MMP1679 UPF0179 protein MMP1679 in Methanococcus maripaludis

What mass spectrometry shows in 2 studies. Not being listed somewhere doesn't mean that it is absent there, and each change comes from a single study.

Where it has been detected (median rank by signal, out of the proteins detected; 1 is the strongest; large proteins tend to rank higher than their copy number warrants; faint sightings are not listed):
cultured cells [rank 520 of 1200 (2 studies, 510 to 530)]
cultured cells (Methanococcus maripaludis with Desulfovibrio vulgaris) [rank 1100 of 3000 (1 study)]

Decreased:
HR2 coculture sample 300 vs ancestral coculture — syntrophic coculture of Methanococcus maripaludis and Desulfovibrio vulgaris — 3.3-fold (n=5)
HR2 coculture sample 1000 vs ancestral coculture — syntrophic coculture of Methanococcus maripaludis and Desulfovibrio vulgaris — 5.6-fold (n=5)